CHLRE_04g217914v5, Uncharacterized protein in Chlamydomonas reinhardtii

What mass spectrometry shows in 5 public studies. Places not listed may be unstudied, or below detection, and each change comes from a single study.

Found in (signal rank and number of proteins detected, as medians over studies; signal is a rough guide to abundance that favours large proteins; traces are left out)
  cultured cells — no. 4300 of 7100 (3 studies, 2400 to 4400)

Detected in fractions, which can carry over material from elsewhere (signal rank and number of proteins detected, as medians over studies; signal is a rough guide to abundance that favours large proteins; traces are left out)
  cultured cells, cilia — no. 30 of 820 (1 study)
  cilia — no. 51 of 1100 (1 study)